PA14_21840 Putative periplasmic binding protein, Pseudomonas aeruginosa

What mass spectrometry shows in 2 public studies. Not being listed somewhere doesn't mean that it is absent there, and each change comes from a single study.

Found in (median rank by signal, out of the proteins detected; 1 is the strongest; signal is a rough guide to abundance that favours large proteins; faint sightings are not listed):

  pellicle biofilm [rank 1300 of 1800 (1 study)]
  cultured cells [rank 2200 of 3300 (2 studies, 1500 to 2800)]

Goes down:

  Pseudomonas aeruginosa UCBPP-PA14 cells in MOPS minimal medium | nutrient-replete growth vs 48 h nitrogen starvation | 4.5x (n=4)